## Gallus gallus MYO1F Brush border myosin IB(predicted) [F1NNT7]

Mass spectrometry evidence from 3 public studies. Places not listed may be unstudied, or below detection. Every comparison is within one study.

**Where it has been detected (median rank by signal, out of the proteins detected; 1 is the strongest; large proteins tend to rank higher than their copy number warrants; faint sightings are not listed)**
* bursa of Fabricius (Gallus gallus with Reticuloendotheliosis virus) | #580 of 5600 (1 study)
* liver | #2600 of 5300 (1 study)

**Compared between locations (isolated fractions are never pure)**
* migrasomes (collagen) vs cell body, in Gallus gallus embryo cells: 1.8× higher (n=3)